**Plasmodium falciparum PF3D7_1325600, Mitochondrial fission 1 protein**

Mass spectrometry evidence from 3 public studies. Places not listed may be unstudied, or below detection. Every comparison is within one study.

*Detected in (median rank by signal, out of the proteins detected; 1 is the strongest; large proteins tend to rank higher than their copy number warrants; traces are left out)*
gametocytes; rank 1900 of 4300 (1 study)
cultured cells (Plasmodium falciparum with Homo sapiens); rank 1500 of 2500 (1 study)
asexual blood stage (Plasmodium falciparum with Homo sapiens); rank 3600 of 5900 (1 study)

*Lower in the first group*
Plasmodium falciparum IGP2 gametocytes in cultured human red blood cells; DPL deletion vs wild type, day 6: 1.5× (n=4)
Plasmodium falciparum IGP2 gametocytes in cultured human red blood cells; DPL deletion vs wild type, day 9: 1.8× (n=4)
Plasmodium falciparum IGP2 gametocytes in cultured human red blood cells; DPL deletion vs wild type, day 12: 1.7× (n=4)